## CD630_24880 (PTS system, fructose-like IIA component), Clostridioides difficile [Q182H5]

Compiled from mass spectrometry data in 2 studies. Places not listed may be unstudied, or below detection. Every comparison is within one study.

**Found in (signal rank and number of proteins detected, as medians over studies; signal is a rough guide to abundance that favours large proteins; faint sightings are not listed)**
• cultured cells	rank 940 of 1900 (1 study)

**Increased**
• spores vs vegetative cells — spores of Clostridioides difficile 630 vs vegetative cells of Clostridioides difficile 630 grown in culture — 42-fold (n=3)

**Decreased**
• co-culture with Agathobacter rectalis vs mono-culture — Clostridioides difficile 630 grown anaerobically in mGAM medium — 1.9-fold (n=4)